CELE_F41B4.1, ZM domain-containing protein, Caenorhabditis elegans

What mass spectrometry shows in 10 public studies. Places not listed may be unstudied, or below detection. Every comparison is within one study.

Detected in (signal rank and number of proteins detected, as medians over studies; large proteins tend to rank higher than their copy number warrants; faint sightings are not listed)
whole organism; rank 2300 of 4800 (2 studies, 2200 to 2400)
whole body; rank 2600 of 5000 (2 studies, 2300 to 2900)
whole animal; rank 3000 of 5000 (3 studies, 2400 to 3300)
young adult; rank 3200 of 5200 (2 studies, 3100 to 3200)

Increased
whole adult C. elegans worms | day 5 vs day 1 of adulthood, wild type | 2.1-fold (n=4)

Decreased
insoluble protein aggregates from Caenorhabditis elegans | day 6 vs day 0, wild type | 1.9-fold (n=3)